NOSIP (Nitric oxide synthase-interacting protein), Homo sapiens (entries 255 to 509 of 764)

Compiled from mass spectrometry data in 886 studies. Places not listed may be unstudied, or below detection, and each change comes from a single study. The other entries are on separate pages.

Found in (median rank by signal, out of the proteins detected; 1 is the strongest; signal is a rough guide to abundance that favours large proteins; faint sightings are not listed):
  ERα-CALUX cells [rank 2000 of 4700 (1 study)]
  AC16 cells (Homo sapiens with Severe acute respiratory syndrome coronavirus 2) [rank 1900 of 4400 (1 study)]
  activated CD4+ T cells [rank 1700 of 3400 (1 study)]
  MCF10A cells [rank 2400 of 6800 (6 studies, 1400 to 3300)]
  chronic lymphocytic leukemia cells [rank 1800 of 3800 (3 studies, 1600 to 2200)]
  NCI-H1975 cells [rank 2600 of 7900 (1 study)]
  MRC-5 cells [rank 2000 of 4700 (2 studies, 930 to 3100)]
  DU145 cells [rank 2300 of 6200 (2 studies, 2000 to 2600)]
  LS180 cells [rank 3100 of 11000 (1 study)]
  iPS cells [rank 2500 of 7100 (2 studies, 2400 to 2600)]
  LN-229 cells [rank 1600 of 2900 (1 study)]
  glioma stem cells [rank 2700 of 8500 (2 studies, 2700 to 2800)]
  NCI-H23 cells [rank 2300 of 6100 (2 studies, 1400 to 3100)]
  A549-hACE2 cells (Homo sapiens with Severe acute respiratory syndrome coronavirus 2) [rank 2400 of 6700 (1 study)]
  skin organoid epidermis [rank 2500 of 7100 (1 study)]
  Calu-3 cells (Homo sapiens with Severe acute respiratory syndrome coronavirus 2) [rank 2600 of 7400 (3 studies, 1800 to 2700)]
  ME-1 cells [rank 2300 of 5800 (1 study)]
  neuroblastoma cells [rank 1600 of 2700 (2 studies, 1000 to 2100)]
  SCC61 cells [rank 1700 of 3300 (1 study)]
  LP-1 cells [rank 2700 of 8100 (1 study)]
  MM.1S cells [rank 2300 of 5600 (8 studies, middle half 2200 to 2500)]
  H9 embryonic stem cells [rank 2000 of 4600 (1 study)]
  kidney endothelial cells [rank 2800 of 8500 (1 study)]
  glioblastoma cells [rank 2200 of 5400 (4 studies, 1900 to 4300)]
  pluripotent stem cell-derived neurons [rank 1900 of 4100 (1 study)]
  LS1034 cells [rank 2700 of 7900 (1 study)]
  H4 cells [rank 2200 of 5100 (1 study)]
  SW48 cells [rank 1800 of 3400 (1 study)]
  trophoblast stem cells [rank 2200 of 5200 (2 studies, 1200 to 3200)]
  786-O cells [rank 1400 of 2200 (1 study)]
  dermal lymphatic endothelial cells [rank 2100 of 4600 (1 study)]
  dermal microvascular endothelial cells [rank 2500 of 6700 (2 studies, 1100 to 3900)]
  pancreatic cancer cells [rank 2600 of 7000 (2 studies, 1900 to 3200)]
  SIG-M5 cells [rank 2300 of 5800 (1 study)]
  A-498 cells [rank 2200 of 5300 (2 studies, 1500 to 3000)]
  THP-1 cells [rank 2400 of 5900 (12 studies, middle half 1700 to 3100)]
  fibroblasts (Homo sapiens with Human betaherpesvirus 5) [rank 2600 of 6900 (1 study)]
  pericytes [rank 2500 of 6500 (1 study)]
  EA.hy926 cells [rank 2800 of 7900 (2 studies, 2000 to 3500)]
  Huh7 cells (Homo sapiens with Severe acute respiratory syndrome coronavirus 2) [rank 2400 of 5900 (2 studies, 2200 to 2500)]
  HFFF-TERT fibroblasts (Homo sapiens with Human betaherpesvirus 5) [rank 2600 of 7000 (2 studies, 2200 to 3000)]
  mobilized peripheral blood CD34+ cells [rank 2800 of 8300 (1 study)]
  cardiac endothelial cells [rank 2900 of 8400 (1 study)]
  Ewing sarcoma xenograft tumors (Homo sapiens with Mus musculus) [rank 2300 of 5600 (1 study)]
  HPNE cells [rank 2200 of 4900 (1 study)]
  OCI-Ly1 cells [rank 2800 of 7900 (1 study)]
  A549 cells (Homo sapiens with Influenza A virus) [rank 2600 of 7100 (4 studies, 1800 to 3400)]
  SH-SY5Y cells [rank 2700 of 7500 (12 studies, middle half 1900 to 3000)]
  kidney organoids [rank 2000 of 3800 (2 studies, 1100 to 2800)]
  HUVEC [rank 2500 of 6500 (5 studies, 1100 to 2900)]
  bone marrow plasma cells [rank 2200 of 4900 (2 studies, 1900 to 2500)]
  UM-UC-3 cells [rank 2000 of 4100 (2 studies, 2000 to 2100)]
  leukemic stem/progenitor cells [rank 2800 of 7800 (1 study)]
  LM2 cells [rank 2700 of 7400 (1 study)]
  skin-derived mast cells [rank 2000 of 4100 (1 study)]
  cancer-associated fibroblasts [rank 2600 of 6700 (2 studies, 2400 to 2800)]
  liver endothelial cells [rank 2900 of 8400 (1 study)]
  SW480 and SW620 cells [rank 1900 of 3700 (1 study)]
  COR-L24 cells [rank 3000 of 8500 (1 study)]
  RD cells (Homo sapiens with Enterovirus A71) [rank 1600 of 2600 (1 study)]
  iPSC-derived cardiac cells [rank 2700 of 6800 (1 study)]
  Huh-7 Lunet cells [rank 1700 of 2700 (1 study)]
  Huh7 cells (Homo sapiens with MERS coronavirus) [rank 2700 of 6900 (1 study)]
  LX-2 cells [rank 2800 of 7300 (2 studies, 2600 to 2900)]
  Huh7 cells (Homo sapiens with SARS coronavirus) [rank 2600 of 6500 (1 study)]
  MDA-MB-231 cells [rank 2300 of 5100 (27 studies, middle half 1400 to 2700)]
  coronary artery smooth muscle cells [rank 2100 of 4000 (1 study)]
  SNU-423 cells [rank 2600 of 6600 (1 study)]
  tonsil [rank 2300 of 5000 (1 study)]
  stem cell-derived cerebral organoids [rank 2400 of 5600 (1 study)]
  iPSC-derived neurons [rank 2700 of 6800 (6 studies, 1000 to 4100)]
  WM239A cells [rank 2800 of 7200 (1 study)]
  MCF-7 cells [rank 2400 of 5200 (24 studies, middle half 1800 to 2700)]
  SK-N-SH cells (Homo sapiens with Severe acute respiratory syndrome coronavirus 2) [rank 2200 of 4600 (1 study)]
  SNU-387 cells [rank 2600 of 6300 (2 studies, 2300 to 2900)]
  ABC-1 cells [rank 1900 of 3300 (1 study)]
  pluripotent stem cells [rank 2500 of 5600 (1 study)]
  CD34+ hematopoietic stem/progenitor cells [rank 2700 of 7000 (1 study)]
  THP-1 cells (Homo sapiens with Semliki Forest virus) [rank 2300 of 4900 (1 study)]
  brain microvascular endothelial cells [rank 2300 of 4900 (5 studies, 1300 to 2800)]
  BT-474 cells [rank 2500 of 5800 (4 studies, 1800 to 3400)]
  melanoma [rank 2800 of 7400 (2 studies, 1100 to 4600)]
  HMEC-1 cells [rank 1900 of 3300 (1 study)]
  HepG2 cells [rank 2600 of 6400 (18 studies, middle half 2100 to 3100)]
  iPSC-derived neuronal cells [rank 2900 of 7600 (1 study)]
  MOLT-4 cells [rank 2500 of 5600 (2 studies, 1700 to 3200)]
  Calu-3 cells [rank 2900 of 7400 (2 studies, 2800 to 2900)]
  SCC-25 cells [rank 1900 of 3300 (1 study)]
  blood outgrowth endothelial cells [rank 3000 of 8300 (1 study)]
  SU.86.86 cells [rank 3000 of 7900 (1 study)]
  organotypic epidermis [rank 2700 of 6700 (1 study)]
  liver sinusoidal endothelial cells [rank 2800 of 6800 (1 study)]
  HFF-1 cells (Homo sapiens with Human betaherpesvirus 5) [rank 2400 of 5100 (1 study)]
  HFFF2 cells [rank 2800 of 6700 (1 study)]
  KBM-7 cells [rank 2900 of 7500 (1 study)]
  MKN45 cells [rank 1700 of 2400 (1 study)]
  T47D cells [rank 2400 of 5200 (6 studies, 1600 to 3400)]
  pancreatic tumor [rank 3100 of 8200 (2 studies, 3000 to 3200)]
  PNT1A cells [rank 2500 of 5300 (1 study)]
  OVCAR-3 cells [rank 3200 of 8700 (2 studies, 2600 to 3700)]
  fibroblasts (Homo sapiens with human cytomegalovirus) [rank 2800 of 6600 (1 study)]
  SKM-1 cells [rank 2600 of 6000 (1 study)]
  NCI-H838 cells [rank 1900 of 3100 (1 study)]
  KM12SM cells [rank 2800 of 6700 (1 study)]
  VL-17A cells [rank 2700 of 6100 (1 study)]
  GSC456 glioblastoma stem cells [rank 2900 of 7000 (1 study)]
  IMR-90 cells [rank 3000 of 7500 (1 study)]
  thymus [rank 1900 of 3100 (1 study)]
  OCI-AML3 cells [rank 2300 of 4300 (3 studies, 1500 to 2300)]
  keratinocytes [rank 2300 of 4200 (4 studies, 2000 to 2500)]
  iPSC-derived cardiomyocyte differentiation culture [rank 2300 of 4400 (1 study)]
  EGI-1 cells [rank 2600 of 5800 (1 study)]
  OCI cells [rank 1900 of 2900 (1 study)]
  HPAF-II cells [rank 2400 of 4900 (1 study)]
  HCCLM3 cells [rank 2700 of 5800 (1 study)]
  brainstem organoids [rank 1900 of 3000 (1 study)]
  U-87 MG cells [rank 3100 of 7900 (2 studies)]
  Capan-2 cells [rank 2100 of 3700 (2 studies, 1700 to 2600)]
  SK-N-BE(2) cells [rank 2800 of 6600 (2 studies, 2400 to 3300)]
  H441 cells [rank 3100 of 7700 (2 studies, 2800 to 3400)]
  GP2d cells [rank 2800 of 6200 (1 study)]
  HFF-1 cells [rank 3000 of 7200 (2 studies, 1800 to 4200)]
  A549-ACE2 cells (Homo sapiens with Severe acute respiratory syndrome-related coronavirus) [rank 2700 of 5700 (1 study)]
  A549 cells (Homo sapiens with Human adenovirus C serotype 5) [rank 2700 of 5600 (1 study)]
  lentoid bodies [rank 3300 of 8700 (1 study)]
  BE(2)-C cells [rank 2600 of 5400 (2 studies, 1800 to 3400)]
  MCF7 and T47D cells [rank 3100 of 7400 (1 study)]
  HEL cells [rank 2600 of 5500 (1 study)]
  SEM cells [rank 3200 of 8100 (1 study)]
  MUTZ-3 cells [rank 2300 of 4200 (1 study)]
  HCC1937 cells [rank 2300 of 4100 (1 study)]
  bronchial epithelial cells (Homo sapiens with Severe acute respiratory syndrome coronavirus 2) [rank 2600 of 5400 (1 study)]
  induced regulatory T cells [rank 2100 of 3500 (1 study)]
  RPTEC/TERT1 cells [rank 2300 of 4000 (1 study)]
  OE33 cells [rank 2400 of 4600 (2 studies, 2200 to 2700)]
  H1299 cells [rank 3100 of 7500 (2 studies, 3000 to 3300)]
  451Lu cells [rank 2300 of 4000 (1 study)]
  iPSC-derived astrocytes (Homo sapiens with JC polyomavirus) [rank 3200 of 7600 (1 study)]
  HGEK-16 gingival keratinocytes (Homo sapiens with Aggregatibacter aphrophilus) [rank 2100 of 3300 (1 study)]
  iPSC-derived podocytes [rank 2100 of 3400 (1 study)]
  HCT-15 cells [rank 2800 of 5900 (2 studies, 2400 to 3200)]
  tumor [rank 2900 of 6200 (1 study)]
  CD4+ CAR-T cells [rank 2600 of 5100 (1 study)]
  HGEK-16 gingival keratinocytes (Homo sapiens with Aggregatibacter aphrophilus with Aggregatibacter actinomycetemcomitans) [rank 2100 of 3300 (1 study)]
  HaCaT cells (Homo sapiens with Human alphaherpesvirus 1) [rank 2800 of 5800 (1 study)]
  jejunal enterocytes [rank 2900 of 6200 (1 study)]
  SK-HEP-1 cells [rank 2200 of 3600 (1 study)]
  BT40 cells [rank 2500 of 4600 (1 study)]
  bronchial epithelial cells [rank 2700 of 5500 (1 study)]
  D283 Med cells [rank 3600 of 9600 (1 study)]
  SK-N-SH cells [rank 2200 of 3300 (1 study)]
  Expi293F cells [rank 2200 of 3400 (1 study)]
  22Rv1 cells [rank 2800 of 5500 (6 studies, 2100 to 4100)]
  trophectoderm stem cells [rank 2100 of 3000 (1 study)]
  Burkitt lymphoma tumor [rank 2600 of 4900 (1 study)]
  GAMG cells [rank 3200 of 7000 (2 studies, 2600 to 3700)]
  medulloblastoma [rank 3300 of 7700 (2 studies, 2700 to 4000)]
  lung tumor [rank 3100 of 6800 (2 studies, 3100 to 3200)]
  DLD-1 cells [rank 2600 of 4600 (7 studies, 1300 to 3200)]
  iPSC-derived myoblasts [rank 2900 of 5700 (1 study)]
  bronchial epithelial cells (Homo sapiens with Severe acute respiratory syndrome-related coronavirus) [rank 2800 of 5400 (1 study)]
  C-28/I2 cells [rank 2400 of 3800 (1 study)]
  BT-549 cells [rank 3200 of 7000 (3 studies, 1600 to 3300)]
  MRC-5 cells (Homo sapiens with Simian adenovirus Y25 with Severe acute respiratory syndrome coronavirus 2) [rank 3000 of 5900 (1 study)]
  iPSC-derived cortical neurons [rank 2800 of 5500 (2 studies, 2100 to 3500)]
  Hs 578T cells [rank 2900 of 5600 (2 studies, 2200 to 3600)]
  iPSC-derived neural cells [rank 3500 of 8300 (1 study)]
  HGEK-16 gingival keratinocytes (Homo sapiens with Aggregatibacter actinomycetemcomitans) [rank 2200 of 3300 (1 study)]
  fibroblasts [rank 3200 of 7000 (4 studies, 1900 to 3500)]
  patient-derived glioblastoma cells [rank 2500 of 4100 (1 study)]
  urothelial tumoroids [rank 2400 of 3800 (1 study)]
  Caco-2 cells [rank 2900 of 5700 (4 studies, 1000 to 4700)]
  OV231 cells [rank 3300 of 7200 (1 study)]
  KYSE-270 cells [rank 3600 of 8300 (1 study)]
  oral squamous cell carcinoma [rank 2700 of 4600 (1 study)]
  liver [rank 3000 of 5600 (3 studies, 2900 to 4200)]
  DKFZ-BT66 cells [rank 3000 of 5700 (1 study)]
  hESC-derived organoids [rank 3400 of 7200 (1 study)]
  induced neurons [rank 3500 of 7600 (3 studies, 1100 to 3600)]
  TEX cells [rank 3300 of 6800 (1 study)]
  LNCaP cells [rank 3200 of 6400 (4 studies, 1400 to 3900)]
  iPSC-derived cardiomyocytes [rank 3200 of 6400 (4 studies, 2600 to 4300)]
  BT-20 cells [rank 3100 of 6000 (2 studies, 1500 to 4700)]
  transplanted colon organoids [rank 3300 of 6700 (1 study)]
  glioblastoma stem cells [rank 2400 of 3400 (1 study)]
  C3A cells [rank 2400 of 3400 (1 study)]
  cerebral organoids [rank 3300 of 6500 (6 studies, 2600 to 4600)]
  SK-N-BE(2) cells (Homo sapiens with Human alphaherpesvirus 3) [rank 3000 of 5600 (1 study)]
  T2 cells [rank 2800 of 4700 (1 study)]
  patient-derived tumoroids [rank 3300 of 6600 (1 study)]
  Huh7 xenograft tumor (Homo sapiens with Mus musculus) [rank 2700 of 4400 (1 study)]
  osteosarcoma cells [rank 3400 of 7100 (1 study)]
  MAST109 cells [rank 3800 of 8700 (1 study)]
  dermal fibroblasts [rank 3100 of 5800 (7 studies, 1200 to 4500)]
  DKFZ-BT40 cells [rank 3100 of 5600 (1 study)]
  HEK293T cells (Homo sapiens with Severe acute respiratory syndrome coronavirus 2) [rank 3000 of 5200 (1 study)]
  blastocyst [rank 3100 of 5800 (1 study)]
  peripheral blood leukemia cells [rank 3100 of 5600 (3 studies, 2700 to 3200)]
  skin fibroblasts [rank 3000 of 5100 (4 studies, 2200 to 3500)]
  ARPE-19 cells [rank 3800 of 8300 (1 study)]
  Caco-2 cells (Homo sapiens with Severe acute respiratory syndrome coronavirus 2) [rank 3000 of 5100 (4 studies, 2100 to 3400)]
  heart left ventricle [rank 3400 of 6800 (2 studies, 1800 to 5100)]
  soleus muscle [rank 3200 of 5800 (1 study)]
  K029A cells [rank 3400 of 6600 (1 study)]
  bone marrow mesenchymal stem cells [rank 3600 of 7100 (1 study)]
  AML cells [rank 3300 of 6000 (3 studies, 2800 to 3900)]
  THP-1 macrophages (Homo sapiens with Vaccinia virus) [rank 3600 of 7200 (1 study)]
  ovarian tumor [rank 3700 of 7300 (3 studies, 3100 to 4400)]
  KCNR cells [rank 4000 of 8700 (1 study)]
  H460 cells [rank 3500 of 6500 (1 study)]
  SW1463 cells [rank 4000 of 8600 (1 study)]
  monocyte-derived macrophages [rank 3500 of 6200 (2 studies, 3200 to 3700)]
  THP-1 macrophages [rank 3300 of 5500 (6 studies, 2100 to 3600)]
  colon [rank 3400 of 5800 (2 studies, 3200 to 3600)]
  medulloblastoma tumor [rank 4000 of 8300 (1 study)]
  umbilical vein endothelial cells [rank 3400 of 5900 (3 studies, 490 to 3500)]
  PEO1 cells [rank 3500 of 6300 (1 study)]
  Mast97 cells [rank 4200 of 8700 (1 study)]
  N/TERT-1 keratinocytes [rank 3700 of 6900 (1 study)]
  esophagus [rank 3500 of 6000 (1 study)]
  acute myeloid leukemia cells [rank 2900 of 4300 (1 study)]
  KGN cells [rank 3000 of 4600 (2 studies, 2700 to 3400)]
  AML blasts [rank 3200 of 5000 (1 study)]
  pancreas [rank 3500 of 6200 (1 study)]
  143B cells [rank 3000 of 4500 (1 study)]
  hepatic stellate cells [rank 3600 of 6400 (1 study)]
  HFFF-TERT fibroblasts (Homo sapiens with human cytomegalovirus) [rank 3500 of 5800 (1 study)]
  jejunal enteroids [rank 3700 of 6700 (1 study)]
  kidney tubules [rank 3200 of 5000 (1 study)]
  peripheral blood AML blasts [rank 3400 of 5500 (1 study)]
  endothelial colony forming cells [rank 4200 of 8300 (1 study)]
  mammary xenograft tumor (Homo sapiens with Mus musculus) [rank 4200 of 8100 (1 study)]
  exocrine pancreas [rank 3800 of 6700 (1 study)]
  brain organoids (Homo sapiens with Oropouche virus) [rank 3400 of 5200 (1 study)]
  cholangiocytes [rank 4100 of 7500 (1 study)]
  testis [rank 3600 of 5700 (1 study)]
  NB1 cells [rank 4300 of 8300 (2 studies, 4000 to 4600)]
  jejunal mucosa [rank 3800 of 6400 (1 study)]
  urothelial cells (Homo sapiens with BK polyomavirus) [rank 4200 of 7500 (1 study)]
  urothelial cells [rank 4200 of 7500 (1 study)]
  SCaBER cells [rank 3500 of 5400 (1 study)]
  midbrain organoids [rank 3800 of 6300 (1 study)]
  osteoblasts [rank 4100 of 7100 (1 study)]
  breast tumor [rank 3400 of 4900 (1 study)]
  articular chondrocytes [rank 4100 of 7200 (1 study)]
  lung [rank 4800 of 9800 (2 studies, 4700 to 4900)]
  colon goblet cells [rank 4000 of 6800 (1 study)]
  tumor pericytes [rank 3700 of 5600 (1 study)]
  breast [rank 3800 of 5900 (1 study)]
  metastatic pancreatic ductal adenocarcinoma tumor [rank 4200 of 7000 (1 study)]
  skin [rank 3600 of 5200 (1 study)]
  VCaP cells [rank 4200 of 7100 (1 study)]
  cortical organoids [rank 3900 of 6100 (1 study)]
  liver metastasis [rank 4200 of 7000 (1 study)]
  bone marrow mesenchymal stromal cells [rank 3900 of 5800 (1 study)]